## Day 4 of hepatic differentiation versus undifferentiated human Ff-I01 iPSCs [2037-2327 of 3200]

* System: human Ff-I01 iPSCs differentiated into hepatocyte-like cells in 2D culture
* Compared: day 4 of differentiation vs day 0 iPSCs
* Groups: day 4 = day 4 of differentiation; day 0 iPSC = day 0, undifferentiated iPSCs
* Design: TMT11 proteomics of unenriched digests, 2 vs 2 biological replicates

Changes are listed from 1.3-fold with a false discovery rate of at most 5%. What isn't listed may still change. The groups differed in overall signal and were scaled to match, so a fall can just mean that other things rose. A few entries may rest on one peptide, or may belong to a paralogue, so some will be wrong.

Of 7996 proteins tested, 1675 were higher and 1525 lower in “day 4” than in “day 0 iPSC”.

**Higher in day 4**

| Gene | Protein id | Name | Fold | Consistent replicates |
| --- | --- | --- | --- | --- |
| ACSS2 | Q9NR19 | Acetyl-coenzyme A synthetase, cytoplasmic | 1.9× | 2/2 |
| DAAM1 | Q9Y4D1 | Disheveled-associated activator of morphogenesis 1 | 1.9× | 2/2 |
| ZC3HAV1 | C9J6P4 | Zinc finger CCCH-type antiviral protein 1 | 1.8× | 2/2 |
| MAGI3 | Q5TCQ9 | Membrane-associated guanylate kinase, WW and PDZ domain-containing protein 3 | 1.8× | 2/2 |
| ACOT8 | O14734 | Acyl-coenzyme A thioesterase 8 | 1.8× | 2/2 |
| ARHGAP39 | Q9C0H5 | Rho GTPase-activating protein 39 | 1.8× | 2/2 |
| CWC27 | Q6UX04 | Spliceosome-associated protein CWC27 homolog | 1.8× | 2/2 |
| AZI2 | Q9H6S1 | 5-azacytidine-induced protein 2 | 1.8× | 2/2 |
| DNAJC10 | Q8IXB1 | DnaJ homolog subfamily C member 10 | 1.8× | 2/2 |
| SMARCD3 | Q6STE5 | SWI/SNF-related matrix-associated actin-dependent regulator of chromatin subfamily D member 3 | 1.8× | 2/2 |
| KIFAP3 | Q92845 | Kinesin-associated protein 3 | 1.8× | 2/2 |
| PITX2 | D6RFI4 | Pituitary homeobox 2 | 1.8× | 2/2 |
| B3GLCT | Q6Y288 | Beta-1,3-glucosyltransferase | 1.8× | 2/2 |
| RASSF7 | Q02833 | Ras association domain-containing protein 7 | 1.8× | 2/2 |
| GOSR2 | E7EQ34 | Golgi SNAP receptor complex member 2 | 1.8× | 2/2 |
| DSG2 | Q14126 | Desmoglein-2 | 1.8× | 2/2 |
| CRK | P46108 | Adapter molecule crk | 1.8× | 2/2 |
| GOLGA2 | Q08379 | Golgin subfamily A member 2 | 1.8× | 2/2 |
| TES | Q9UGI8 | Testin | 1.8× | 2/2 |
| SMPD4 | H7BXF4 | Sphingomyelin phosphodiesterase 4 | 1.8× | 2/2 |
| FAM168A | Q92567 | Protein FAM168A | 1.8× | 2/2 |
| PPFIBP1 | Q86W92 | Liprin-beta-1 | 1.8× | 2/2 |
| NDST1 | P52848 | Bifunctional heparan sulfate N-deacetylase/N-sulfotransferase 1 | 1.8× | 2/2 |
| RAB10 | P61026 | Ras-related protein Rab-10 | 1.8× | 2/2 |
| SLC1A1 | P43005 | Excitatory amino acid transporter 3 | 1.8× | 2/2 |
| MRPL30 | Q8TCC3 | Large ribosomal subunit protein uL30m | 1.8× | 2/2 |
| ACOX2 | Q99424 | Peroxisomal acyl-coenzyme A oxidase 2 | 1.8× | 2/2 |
| COX19 | Q49B96 | Cytochrome c oxidase assembly protein COX19 | 1.8× | 2/2 |
| FRA10AC1 | Q70Z53 | Protein FRA10AC1 | 1.8× | 2/2 |
| ELL2 | O00472 | RNA polymerase II elongation factor ELL2 | 1.8× | 2/2 |
| PLPPR3 | Q6T4P5 | Phospholipid phosphatase-related protein type 3 | 1.8× | 2/2 |
| GRAMD4 | Q6IC98 | GRAM domain-containing protein 4 | 1.8× | 2/2 |
| NAGK | H7C3G9 | N-acetyl-D-glucosamine kinase | 1.8× | 2/2 |
| TRIM39R | A6ZJ12 | Ribonuclease P protein subunit p21 | 1.8× | 2/2 |
| PDZD8 | Q8NEN9 | PDZ domain-containing protein 8 | 1.8× | 2/2 |
| MAPK7 | Q13164 | Mitogen-activated protein kinase 7 | 1.8× | 2/2 |
| EIF2S2 | P20042 | Eukaryotic translation initiation factor 2 subunit 2 | 1.8× | 2/2 |
| CAMKK2 | Q96RR4 | Calcium/calmodulin-dependent protein kinase kinase 2 | 1.8× | 2/2 |
| TSPAN14 | Q8NG11 | Tetraspanin-14 | 1.8× | 2/2 |
| PCYT1A | P49585 | Choline-phosphate cytidylyltransferase A | 1.8× | 2/2 |
| TPST2 | O60704 | Protein-tyrosine sulfotransferase 2 | 1.8× | 2/2 |
| ICMT | O60725 | Protein-S-isoprenylcysteine O-methyltransferase | 1.8× | 2/2 |
| SLC27A3 | Q5K4L6 | Long-chain fatty acid transport protein 3 | 1.8× | 2/2 |
| NUDT11 | Q96G61 | Diphosphoinositol polyphosphate phosphohydrolase 3-beta | 1.8× | 2/2 |
| FAM83F | Q8NEG4 | Protein FAM83F | 1.8× | 2/2 |
| ZNF174 | Q15697 | Zinc finger protein 174 | 1.8× | 2/2 |
| S100A11 | P31949 | Protein S100-A11 | 1.8× | 2/2 |
| C17orf62 | J3KTF4 | Cytochrome b-245 chaperone 1 | 1.8× | 2/2 |
| CCDC71L | Q8N9Z2 | Coiled-coil domain-containing protein 71L | 1.8× | 2/2 |
| TEAD3 | Q99594 | Transcriptional enhancer factor TEF-5 | 1.8× | 2/2 |
| NOL4L | Q96MY1 | Nucleolar protein 4-like | 1.8× | 2/2 |
| ACSL3 | O95573 | Fatty acid CoA ligase Acsl3 | 1.8× | 2/2 |
| H7C417 | H7C417 | CRAL-TRIO domain-containing protein | 1.8× | 2/2 |
| ENSA | A6NMQ3 | Alpha-endosulfine | 1.8× | 2/2 |
| TUT4 | Q5TAX3 | Terminal uridylyltransferase 4 | 1.8× | 2/2 |
| CHD2 | O14647 | Chromodomain-helicase-DNA-binding protein 2 | 1.8× | 2/2 |
| SVIL | O95425 | Supervillin | 1.8× | 2/2 |
| SCD | O00767 | Stearoyl-CoA desaturase | 1.8× | 2/2 |
| TRIM13 | O60858 | E3 ubiquitin-protein ligase TRIM13 | 1.8× | 2/2 |
| FAM3C | Q92520 | Protein FAM3C | 1.8× | 2/2 |
| RFT1 | B5MDE0 | Protein RFT1 homolog | 1.8× | 2/2 |
| PELI1 | Q96FA3 | E3 ubiquitin-protein ligase pellino homolog 1 | 1.8× | 2/2 |
| CLGN | O14967 | Calmegin | 1.8× | 2/2 |
| LRRFIP1 | Q32MZ4 | Leucine-rich repeat flightless-interacting protein 1 | 1.8× | 2/2 |
| APMAP | Q9HDC9 | Adipocyte plasma membrane-associated protein | 1.8× | 2/2 |
| SIPA1L2 | Q9P2F8 | Signal-induced proliferation-associated 1-like protein 2 | 1.8× | 2/2 |
| ERGIC3 | H7BXI5 | Endoplasmic reticulum-Golgi intermediate compartment protein 3 | 1.8× | 2/2 |
| GRAMD1B | J3KNL5 | GRAM domain-containing protein 1B | 1.8× | 2/2 |
| MBD1 | Q9UIS9 | Methyl-CpG-binding domain protein 1 | 1.8× | 2/2 |
| C7orf50 | C9JQV0 | Cholesin | 1.8× | 2/2 |
| GGT1 | P19440 | Glutathione hydrolase 1 proenzyme | 1.8× | 2/2 |
| PPFIA1 | Q13136 | Liprin-alpha-1 | 1.8× | 2/2 |
| SIRT2 | Q8IXJ6 | NAD-dependent protein deacetylase sirtuin-2 | 1.8× | 2/2 |
| SOWAHC | Q53LP3 | Ankyrin repeat domain-containing protein SOWAHC | 1.8× | 2/2 |
| CNPY4 | Q8N129 | Protein canopy homolog 4 | 1.8× | 2/2 |
| MEX3A | A1L020 | RNA-binding protein MEX3A | 1.8× | 2/2 |
| HDAC1 | Q13547 | Histone deacetylase 1 | 1.8× | 2/2 |
| SCAP | Q12770 | Sterol regulatory element-binding protein cleavage-activating protein | 1.8× | 2/2 |
| PRKAA2 | P54646 | 5'-AMP-activated protein kinase catalytic subunit alpha-2 | 1.8× | 2/2 |
| IER3IP1 | Q9Y5U9 | Immediate early response 3-interacting protein 1 | 1.8× | 2/2 |
| SEPHS2 | J3KR58 | Selenide, water dikinase 2 | 1.8× | 2/2 |
| CCDC124 | Q96CT7 | Coiled-coil domain-containing protein 124 | 1.8× | 2/2 |
| PGK1 | P00558 | Phosphoglycerate kinase 1 | 1.8× | 2/2 |
| MAP9 | E7ETZ8 | Microtubule-associated protein 9 | 1.8× | 2/2 |
| HRAS | P01112 | GTPase HRas | 1.8× | 2/2 |
| BCL7C | I3L1Q2 | B-cell CLL/lymphoma 7 protein family member C | 1.8× | 2/2 |
| AES | K7ELE3 | Amino-terminal enhancer of split | 1.8× | 2/2 |
| PBXIP1 | Q96AQ6 | Pre-B-cell leukemia transcription factor-interacting protein 1 | 1.8× | 2/2 |
| ARMCX3 | Q9UH62 | Armadillo repeat-containing X-linked protein 3 | 1.8× | 2/2 |
| PHF1 | E9PQT8 | PHD finger protein 1 | 1.8× | 2/2 |
| HLA-DRB1 | P01911 | HLA class II histocompatibility antigen, DRB1 beta chain | 1.8× | 2/2 |
| OXSM | Q9NWU1 | 3-oxoacyl-[acyl-carrier-protein] synthase, mitochondrial | 1.8× | 2/2 |
| CALR | P27797 | Calreticulin | 1.8× | 2/2 |
| RUSC1 | Q9BVN2 | AP-4 complex accessory subunit RUSC1 | 1.8× | 2/2 |
| RAB18 | Q9NP72 | Ras-related protein Rab-18 | 1.8× | 2/2 |
| EIF2AK3 | Q9NZJ5 | Eukaryotic translation initiation factor 2-alpha kinase 3 | 1.8× | 2/2 |
| ZNF552 | Q9H707 | Zinc finger protein 552 | 1.8× | 2/2 |
| FAAH | O00519 | Fatty-acid amide hydrolase 1 | 1.8× | 2/2 |
| UGT3A2 | Q3SY77 | UDP-glucuronosyltransferase 3A2 | 1.8× | 2/2 |
| DPM3 | Q9P2X0 | Dolichol-phosphate mannosyltransferase subunit 3 | 1.8× | 2/2 |
| SLMAP | Q14BN4 | Sarcolemmal membrane-associated protein | 1.8× | 2/2 |
| POFUT1 | Q9H488 | GDP-fucose protein O-fucosyltransferase 1 | 1.8× | 2/2 |
| PANX1 | Q96RD7 | Pannexin-1 | 1.8× | 2/2 |
| ZNF592 | Q92610 | Zinc finger protein 592 | 1.8× | 2/2 |
| ERMP1 | Q7Z2K6 | Endoplasmic reticulum metallopeptidase 1 | 1.8× | 2/2 |
| PCYOX1 | Q9UHG3 | Prenylcysteine oxidase 1 | 1.8× | 2/2 |
| TMT1B | Q6UX53 | Thiol S-methyltransferase TMT1B | 1.8× | 2/2 |
| TRIM36 | Q9NQ86 | E3 ubiquitin-protein ligase TRIM36 | 1.8× | 2/2 |
| CCDC174 | Q6PII3 | Coiled-coil domain-containing protein 174 | 1.8× | 2/2 |
| PDPK1 | E9PER6 | 3-phosphoinositide-dependent protein kinase 1 | 1.8× | 2/2 |
| B3GALT6 | Q96L58 | Beta-1,3-galactosyltransferase 6 | 1.8× | 2/2 |
| WDR55 | Q9H6Y2 | WD repeat-containing protein 55 | 1.8× | 2/2 |
| SFN | P31947 | 14-3-3 protein sigma | 1.7× | 2/2 |
| NENF | Q9UMX5 | Neudesin | 1.7× | 2/2 |
| SPINT2 | K7EM91 | Kunitz-type protease inhibitor 2 | 1.7× | 2/2 |
| PLXNA1 | F8VSZ4 | Plexin-A1 | 1.7× | 2/2 |
| PIP4K2C | Q8TBX8 | Phosphatidylinositol 5-phosphate 4-kinase type-2 gamma | 1.7× | 2/2 |
| LAMA5 | O15230 | Laminin subunit alpha-5 | 1.7× | 2/2 |
| DNMBP | Q5SVK8 | Dynamin-binding protein | 1.7× | 2/2 |
| ZNF646 | O15015 | Zinc finger protein 646 | 1.7× | 2/2 |
| TMEM179B | Q7Z7N9 | Transmembrane protein 179B | 1.7× | 2/2 |
| AKAP17A | Q02040 | A-kinase anchor protein 17A | 1.7× | 2/2 |
| WDR37 | Q9Y2I8 | WD repeat-containing protein 37 | 1.7× | 2/2 |
| SELENOF | O60613 | Selenoprotein F | 1.7× | 2/2 |
| MAP3K2 | Q9Y2U5 | Mitogen-activated protein kinase kinase kinase 2 | 1.7× | 2/2 |
| PDS5B | Q9NTI5 | Sister chromatid cohesion protein PDS5 homolog B | 1.7× | 2/2 |
| PURB | Q96QR8 | Transcriptional regulator protein Pur-beta | 1.7× | 2/2 |
| FAM76B | F5GX09 | Protein FAM76B | 1.7× | 2/2 |
| PSME4 | Q14997 | Proteasome activator complex subunit 4 | 1.7× | 2/2 |
| REL | Q04864 | Proto-oncogene c-Rel | 1.7× | 2/2 |
| PIGK | A6NEM5 | GPI-anchor transamidase | 1.7× | 2/2 |
| PRKAA1 | Q13131 | 5'-AMP-activated protein kinase catalytic subunit alpha-1 | 1.7× | 2/2 |
| KLF16 | Q9BXK1 | Krueppel-like factor 16 | 1.7× | 2/2 |
| PRPF3 | O43395 | U4/U6 small nuclear ribonucleoprotein Prp3 | 1.7× | 2/2 |
| AFF4 | Q9UHB7 | AF4/FMR2 family member 4 | 1.7× | 2/2 |
| DHRS13 | Q6UX07 | Dehydrogenase/reductase SDR family member 13 | 1.7× | 2/2 |
| HGSNAT | Q68CP4 | Heparan-alpha-glucosaminide N-acetyltransferase | 1.7× | 2/2 |
| RHOG | P84095 | Rho-related GTP-binding protein RhoG | 1.7× | 2/2 |
| DDAH2 | O95865 | Putative hydrolase DDAH2 | 1.7× | 2/2 |
| NUCB2 | E9PKG6 | Nucleobindin-2 | 1.7× | 2/2 |
| BET1 | H7C1N3 | BET1 homolog | 1.7× | 2/2 |
| FRYL | F5GX82 | Protein furry homolog-like | 1.7× | 2/2 |
| SMAD5 | F5GWU7 | Mothers against decapentaplegic homolog 5 | 1.7× | 2/2 |
| NCBP3 | Q53F19 | Nuclear cap-binding protein subunit 3 | 1.7× | 2/2 |
| MIDEAS | Q6PJG2 | Mitotic deacetylase-associated SANT domain protein | 1.7× | 2/2 |
| RNGTT | O60942 | mRNA-capping enzyme | 1.7× | 2/2 |

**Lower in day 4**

| Gene | Protein id | Name | Fold | Consistent replicates |
| --- | --- | --- | --- | --- |
| RAI14 | E7EMX7 | Ankycorbin | 1.6× | 2/2 |
| FARSB | Q9NSD9 | Phenylalanine--tRNA ligase beta subunit | 1.6× | 2/2 |
| WDR59 | Q6PJI9 | GATOR2 complex protein WDR59 | 1.6× | 2/2 |
| SHROOM2 | Q13796 | Protein Shroom2 | 1.6× | 2/2 |
| LOXL2 | H0YAR1 | Lysyl oxidase homolog 2 | 1.6× | 2/2 |
| ILRUN | Q9H6K1 | Protein ILRUN | 1.6× | 2/2 |
| GATB | O75879 | Glutamyl-tRNA(Gln) amidotransferase subunit B, mitochondrial | 1.6× | 2/2 |
| NADK2 | Q4G0N4 | NAD kinase 2, mitochondrial | 1.6× | 2/2 |
| DDAH1 | O94760 | N(G),N(G)-dimethylarginine dimethylaminohydrolase 1 | 1.6× | 2/2 |
| ATG4C | C9JC51 | Cysteine protease ATG4C | 1.6× | 2/2 |
| RFC2 | P35250 | Replication factor C subunit 2 | 1.6× | 2/2 |
| DESI2 | Q9BSY9 | Deubiquitinase DESI2 | 1.6× | 2/2 |
| RCCD1 | A6NED2 | RCC1 domain-containing protein 1 | 1.6× | 2/2 |
| COTL1 | Q14019 | Coactosin-like protein | 1.6× | 2/2 |
| SETDB1 | Q15047 | Histone-lysine N-methyltransferase SETDB1 | 1.6× | 2/2 |
| NAA25 | Q14CX7 | N-alpha-acetyltransferase 25, NatB auxiliary subunit | 1.6× | 2/2 |
| YWHAQ | P27348 | 14-3-3 protein theta | 1.6× | 2/2 |
| UQCRC2 | P22695 | Cytochrome b-c1 complex subunit 2, mitochondrial | 1.6× | 2/2 |
| FREM2 | Q5SZK8 | FRAS1-related extracellular matrix protein 2 | 1.6× | 2/2 |
| POLA1 | A6NMQ1 | DNA polymerase | 1.6× | 2/2 |
| BIN1 | O00499 | Myc box-dependent-interacting protein 1 | 1.6× | 2/2 |
| DAZAP1 | Q96EP5 | DAZ-associated protein 1 | 1.6× | 2/2 |
| MEX3C | Q5U5Q3 | RNA-binding E3 ubiquitin-protein ligase MEX3C | 1.6× | 2/2 |
| MEA1 | Q16626 | Male-enhanced antigen 1 | 1.6× | 2/2 |
| TARS2 | Q9BW92 | Threonine--tRNA ligase, mitochondrial | 1.6× | 2/2 |
| UNC119 | Q13432 | Protein unc-119 homolog A | 1.6× | 2/2 |
| ALDOC | P09972 | Fructose-bisphosphate aldolase C | 1.6× | 2/2 |
| ALDH7A1 | P49419 | Alpha-aminoadipic semialdehyde dehydrogenase | 1.6× | 2/2 |
| PFAS | O15067 | Phosphoribosylformylglycinamidine synthase | 1.6× | 2/2 |
| PCBD2 | Q9H0N5 | Pterin-4-alpha-carbinolamine dehydratase 2 | 1.6× | 2/2 |
| RPA1 | P27694 | Replication protein A 70 kDa DNA-binding subunit | 1.6× | 2/2 |
| HECTD1 | Q9ULT8 | E3 ubiquitin-protein ligase HECTD1 | 1.6× | 2/2 |
| IPO9 | Q96P70 | Importin-9 | 1.6× | 2/2 |
| TARBP2 | Q15633 | RISC-loading complex subunit TARBP2 | 1.6× | 2/2 |
| SIPA1L1 | O43166 | Signal-induced proliferation-associated 1-like protein 1 | 1.6× | 2/2 |
| TYW3 | Q6IPR3 | tRNA wybutosine-synthesizing protein 3 homolog | 1.6× | 2/2 |
| LARS2 | Q15031 | Leucine--tRNA ligase, mitochondrial | 1.6× | 2/2 |
| PANK2 | Q9BZ23 | Pantothenate kinase 2, mitochondrial | 1.6× | 2/2 |
| MTMR1 | F8WA39 | Myotubularin-related protein 1 | 1.6× | 2/2 |
| TSC22D1 | Q15714 | TSC22 domain family protein 1 | 1.6× | 2/2 |
| GIT1 | Q9Y2X7 | ARF GTPase-activating protein GIT1 | 1.6× | 2/2 |
| PSME1 | Q06323 | Proteasome activator complex subunit 1 | 1.6× | 2/2 |
| TSEN54 | Q7Z6J9 | tRNA-splicing endonuclease subunit Sen54 | 1.6× | 2/2 |
| PNKP | Q96T60 | Bifunctional polynucleotide phosphatase/kinase | 1.6× | 2/2 |
| PTPN23 | Q9H3S7 | Tyrosine-protein phosphatase non-receptor type 23 | 1.6× | 2/2 |
| DUSP23 | Q9BVJ7 | Dual specificity protein phosphatase 23 | 1.6× | 2/2 |
| OARD1 | C9JNE2 | O-acetyl-ADP-ribose deacetylase 1 | 1.6× | 2/2 |
| HUWE1 | Q7Z6Z7 | E3 ubiquitin-protein ligase HUWE1 | 1.6× | 2/2 |
| ADGRA3 | Q8IWK6 | Adhesion G protein-coupled receptor A3 | 1.6× | 2/2 |
| FOCAD | Q5VW36 | Focadhesin | 1.6× | 2/2 |
| CYB5R2 | Q6BCY4 | NADH-cytochrome b5 reductase 2 | 1.6× | 2/2 |
| KIF14 | Q15058 | Kinesin-like protein KIF14 | 1.6× | 2/2 |
| ACTL6A | O96019 | Actin-like protein 6A | 1.6× | 2/2 |
| AP5B1 | Q2VPB7 | AP-5 complex subunit beta-1 | 1.6× | 2/2 |
| RPAP2 | Q8IXW5 | Putative RNA polymerase II subunit B1 CTD phosphatase RPAP2 | 1.6× | 2/2 |
| NDUFAF3 | Q9BU61 | NADH dehydrogenase [ubiquinone] 1 alpha subcomplex assembly factor 3 | 1.6× | 2/2 |
| DHX32 | Q7L7V1 | Putative pre-mRNA-splicing factor ATP-dependent RNA helicase DHX32 | 1.6× | 2/2 |
| HERC4 | Q5GLZ8 | Probable E3 ubiquitin-protein ligase HERC4 | 1.6× | 2/2 |
| C11orf68 | Q9H3H3 | UPF0696 protein C11orf68 | 1.6× | 2/2 |
| HAUS7 | Q99871 | HAUS augmin-like complex subunit 7 | 1.6× | 2/2 |
| OSGEPL1 | Q9H4B0 | tRNA N6-adenosine threonylcarbamoyltransferase, mitochondrial | 1.6× | 2/2 |
| GMPR2 | H0YMB3 | GMP reductase | 1.6× | 2/2 |
| MDN1 | Q9NU22 | Midasin | 1.6× | 2/2 |
| HGH1 | Q9BTY7 | Protein HGH1 homolog | 1.6× | 2/2 |
| HERC1 | Q15751 | Probable E3 ubiquitin-protein ligase HERC1 | 1.6× | 2/2 |
| QRSL1 | Q9H0R6 | Glutamyl-tRNA(Gln) amidotransferase subunit A, mitochondrial | 1.6× | 2/2 |
| DCP1B | Q8IZD4 | mRNA-decapping enzyme 1B | 1.6× | 2/2 |
| PRNPIP | B4DEX5 | ERI1 exoribonuclease 3 | 1.6× | 2/2 |
| CPOX | P36551 | Oxygen-dependent coproporphyrinogen-III oxidase, mitochondrial | 1.6× | 2/2 |
| ATP13A3 | Q9H7F0 | Polyamine-transporting ATPase 13A3 | 1.6× | 2/2 |
| MLST8 | Q9BVC4 | Target of rapamycin complex subunit LST8 | 1.6× | 2/2 |
| GALT | P07902 | Galactose-1-phosphate uridylyltransferase | 1.6× | 2/2 |
| HDDC2 | Q7Z4H3 | 5'-deoxynucleotidase HDDC2 | 1.6× | 2/2 |
| ELAC2 | Q9BQ52 | Zinc phosphodiesterase ELAC protein 2 | 1.6× | 2/2 |
| EIF2D | P41214 | Eukaryotic translation initiation factor 2D | 1.6× | 2/2 |
| GCFC2 | P16383 | Intron Large complex component GCFC2 | 1.6× | 2/2 |
| TRIM33 | Q9UPN9 | E3 ubiquitin-protein ligase TRIM33 | 1.6× | 2/2 |
| GTPBP1 | O00178 | GTP-binding protein 1 | 1.6× | 2/2 |
| USP5 | P45974 | Ubiquitin carboxyl-terminal hydrolase 5 | 1.6× | 2/2 |
| ECSIT | Q9BQ95 | Evolutionarily conserved signaling intermediate in Toll pathway, mitochondrial | 1.6× | 2/2 |
| TMLHE | Q9NVH6 | Trimethyllysine dioxygenase, mitochondrial | 1.6× | 2/2 |
| FYCO1 | Q9BQS8 | FYVE and coiled-coil domain-containing protein 1 | 1.6× | 2/2 |
| PRKACB | P22694 | cAMP-dependent protein kinase catalytic subunit beta | 1.6× | 2/2 |
| IPO8 | O15397 | Importin-8 | 1.6× | 2/2 |
| TMEM30A | Q9NV96 | Cell cycle control protein 50A | 1.6× | 2/2 |
| PSMG1 | O95456 | Proteasome assembly chaperone 1 | 1.6× | 2/2 |
| TSTD1 | Q8NFU3 | Thiosulfate:glutathione sulfurtransferase | 1.6× | 2/2 |
| DNMT1 | F5GX68 | DNA (cytosine-5)-methyltransferase 1 | 1.6× | 2/2 |
| NGLY1 | Q96IV0 | Peptide-N(4)-(N-acetyl-beta-glucosaminyl)asparagine amidase | 1.6× | 2/2 |
| CRYZ | Q08257 | Quinone oxidoreductase | 1.6× | 2/2 |
| RNF123 | C9J266 | E3 ubiquitin-protein ligase RNF123 | 1.6× | 2/2 |
| PPP2CA | P67775 | Serine/threonine-protein phosphatase 2A catalytic subunit alpha isoform | 1.6× | 2/2 |
| AARSD1 | Q9BTE6 | Alanyl-tRNA editing protein Aarsd1 | 1.6× | 2/2 |
| BOD1L1 | Q8NFC6 | Biorientation of chromosomes in cell division protein 1-like 1 | 1.6× | 2/2 |
| PAIP1 | Q9H074 | Polyadenylate-binding protein-interacting protein 1 | 1.6× | 2/2 |
| AMPD2 | Q01433 | AMP deaminase 2 | 1.6× | 2/2 |
| TAF6 | J3KR72 | Transcription initiation factor TFIID subunit 6 | 1.5× | 2/2 |
| CMSS1 | Q9BQ75 | Protein CMSS1 | 1.5× | 2/2 |
| SET | Q01105 | Protein SET | 1.5× | 2/2 |
| POLD2 | P49005 | DNA polymerase delta subunit 2 | 1.5× | 2/2 |
| CTU2 | H3BSW6 | Cytoplasmic tRNA 2-thiolation protein 2 | 1.5× | 2/2 |
| FGD5 | Q6ZNL6 | FYVE, RhoGEF and PH domain-containing protein 5 | 1.5× | 2/2 |
| TTF1 | Q15361 | Transcription termination factor 1 | 1.5× | 2/2 |
| ACOT7 | O00154 | Cytosolic acyl coenzyme A thioester hydrolase | 1.5× | 2/2 |
| VCPIP1 | Q96JH7 | Deubiquitinating protein VCPIP1 | 1.5× | 2/2 |
| OBSL1 | J3KN49 | Obscurin-like protein 1 | 1.5× | 2/2 |
| HPF1 | Q9NWY4 | Histone PARylation factor 1 | 1.5× | 2/2 |
| PPP4C | P60510 | Serine/threonine-protein phosphatase 4 catalytic subunit | 1.5× | 2/2 |
| P3H4 | Q92791 | Endoplasmic reticulum protein SC65 | 1.5× | 2/2 |
| TTC21B | Q7Z4L5 | Tetratricopeptide repeat protein 21B | 1.5× | 2/2 |
| RBKS | Q9H477 | Ribokinase | 1.5× | 2/2 |
| QDPR | P09417 | Dihydropteridine reductase | 1.5× | 2/2 |
| UBAP2L | Q14157 | Ubiquitin-associated protein 2-like | 1.5× | 2/2 |
| GCN1 | Q92616 | Stalled ribosome sensor GCN1 | 1.5× | 2/2 |
| LRRC1 | Q9BTT6 | Leucine-rich repeat-containing protein 1 | 1.5× | 2/2 |
| RHEB | Q15382 | GTP-binding protein Rheb | 1.5× | 2/2 |
| FARSA | Q9Y285 | Phenylalanine--tRNA ligase alpha subunit | 1.5× | 2/2 |
| PLXNB1 | O43157 | Plexin-B1 | 1.5× | 2/2 |
| IGSF1 | Q8N6C5 | Immunoglobulin superfamily member 1 | 1.5× | 2/2 |
| NUP133 | Q8WUM0 | Nuclear pore complex protein Nup133 | 1.5× | 2/2 |
| GSPT2 | Q8IYD1 | Eukaryotic peptide chain release factor GTP-binding subunit ERF3B | 1.5× | 2/2 |
| DNMT3A | Q9Y6K1 | DNA (cytosine-5)-methyltransferase 3A | 1.5× | 2/2 |
| CDK1 | P06493 | Cyclin-dependent kinase 1 | 1.5× | 2/2 |
| UQCRC1 | P31930 | Cytochrome b-c1 complex subunit 1, mitochondrial | 1.5× | 2/2 |
| HSPD1 | P10809 | 60 kDa heat shock protein, mitochondrial | 1.5× | 2/2 |
| PRIM1 | P49642 | DNA primase small subunit | 1.5× | 2/2 |
| TCAF1 | Q9Y4C2 | TRPM8 channel-associated factor 1 | 1.5× | 2/2 |
| NDUFAB1 | O14561 | Acyl carrier protein, mitochondrial | 1.5× | 2/2 |
| MIOS | Q9NXC5 | GATOR2 complex protein MIOS | 1.5× | 2/2 |
| COQ7 | H3BP28 | 5-demethoxyubiquinone hydroxylase, mitochondrial | 1.5× | 2/2 |
| PPM1L | Q5SGD2 | Protein phosphatase 1L | 1.5× | 2/2 |
| ITPA | Q9BY32 | Inosine triphosphate pyrophosphatase | 1.5× | 2/2 |
| PTK2 | H0YBP1 | Focal adhesion kinase 1 | 1.5× | 2/2 |
| GATD1 | Q8NB37 | Glutamine amidotransferase-like class 1 domain-containing protein 1 | 1.5× | 2/2 |
| RPA3 | P35244 | Replication protein A 14 kDa subunit | 1.5× | 2/2 |
| HDAC4 | F5H5W4 | Histone deacetylase 4 | 1.5× | 2/2 |
| DNPEP | E7ETB3 | Aspartyl aminopeptidase | 1.5× | 2/2 |
| FGFR2 | P21802 | Fibroblast growth factor receptor 2 | 1.5× | 2/2 |
| CDK18 | Q07002 | Cyclin-dependent kinase 18 | 1.5× | 2/2 |
| CUL7 | Q14999 | Cullin-7 | 1.5× | 2/2 |
| TUBB | Q5JP53 | Tubulin beta chain | 1.5× | 2/2 |
| C2orf69 | Q8N8R5 | Mitochondrial protein C2orf69 | 1.5× | 2/2 |
| LYPLAL1 | Q5VWZ2 | Lysophospholipase-like protein 1 | 1.5× | 2/2 |
| TUFM | P49411 | Elongation factor Tu, mitochondrial | 1.5× | 2/2 |
| CBX3 | Q13185 | Chromobox protein homolog 3 | 1.5× | 2/2 |